## Saccharomyces cerevisiae TY1B-PR1 (Transposon Ty1-PR1 Gag-Pol polyprotein) [P0C2I9]

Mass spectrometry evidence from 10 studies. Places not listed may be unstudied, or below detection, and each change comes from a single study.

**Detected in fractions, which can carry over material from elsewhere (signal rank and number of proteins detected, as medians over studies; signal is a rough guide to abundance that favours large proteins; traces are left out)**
* cultured cells, chromatin — #4 of 4000 (1 study)
* cultured cells, 12,000 g pellet — #10 of 3600 (1 study)
* cultured cells, pellet fraction (high molecular weight complexes) — #8 of 830 (1 study)
* cultured cells, 6,000 g pellet — #23 of 4000 (1 study)
* cultured cells, 24,000 g pellet — #26 of 3400 (1 study)
* cultured cells, 1,000 g pellet — #49 of 3900 (1 study)
* cultured cells, 3,000 g pellet — #50 of 3900 (1 study)
* cultured cells, insoluble fraction — #68 of 2800 (1 study)
* cultured cells, ribosomes — #77 of 1900 (1 study)
* cultured cells, 78,000 g pellet — #100 of 2800 (1 study)
* cultured cells, cytosol — #220 of 2600 (1 study)
* cultured cells, soluble fraction — #210 of 2200 (2 studies, 170 to 260)
* cultured cells, vacuoles — #450 of 2000 (1 study)

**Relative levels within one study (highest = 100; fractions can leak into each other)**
* fractions of cultured cells: 24,000 g pellet 100, 12,000 g pellet 82, 1,000 g pellet 56, 6,000 g pellet 52, down to cytosol 12

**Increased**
* wild-type Saccharomyces cerevisiae cells grown in SCD medium; rpn4 deletion vs wild type, both untreated: 1.6-fold (n=4)
* Saccharomyces cerevisiae cells; 37 °C for 60 min vs 25 °C, wild type: 1.7-fold (n=3)
* Saccharomyces cerevisiae anchor-away strain cells; Hsf1 depletion with Msn2/Msn4 deletion vs control strain, at 37 °C for 30 min: 2.6-fold (n=3)

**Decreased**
* wild-type Saccharomyces cerevisiae cells grown in SCD medium; tunicamycin (4 h) vs untreated: 3.5-fold (n=4)
* wild-type Saccharomyces cerevisiae cells grown in SCD medium; tunicamycin (4 h) vs untreated, in rpn4 deletion cells: 3.7-fold (n=4)
* chromatin fraction of alpha-factor G1-arrested Saccharomyces cerevisiae cells; Zeocin vs untreated, in wild-type cells: 1.5-fold (n=3)
* Saccharomyces cerevisiae cells; 42 °C for 60 min vs 25 °C, wild type: 1.7-fold (n=3)
* Saccharomyces cerevisiae cells; 42 °C for 60 min vs 25 °C, Hsf1-depleted Msn2/4-deleted cells: 1.6-fold (n=3)
* whole-cell homogenate of Saccharomyces cerevisiae (strain SSY122) cells grown in SCD medium; 2 ug/ml tunicamycin (3 h) vs untreated: 2.1-fold (n=3)

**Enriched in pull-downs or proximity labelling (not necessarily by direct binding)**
* pull-downs with DNA baits from soluble protein extracts of wild-type Saccharomyces cerevisiae cells; telomeric DNA bait vs control DNA bait pull-down: 3.1-fold (n=4)
* anti-GFP pull-downs from phosphate-starved Saccharomyces cerevisiae cells; GFP-Atg11 pull-down vs GFP alone: quantified only in Atg11 with Pho81 (n=4)
* streptavidin pull-downs of biotinylated proteins from isolated mitochondria of Saccharomyces cerevisiae; intermembrane space APEX vs no APEX, wild type: quantified only in WT IMS-APEX (n=4)

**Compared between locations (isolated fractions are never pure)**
* high-speed sedimentation fractions of cross-linked lysate of Saccharomyces cerevisiae cells expressing Myc-tagged Tpk3; pellet vs supernatant fraction, unstressed: 6.5-fold higher (n=3)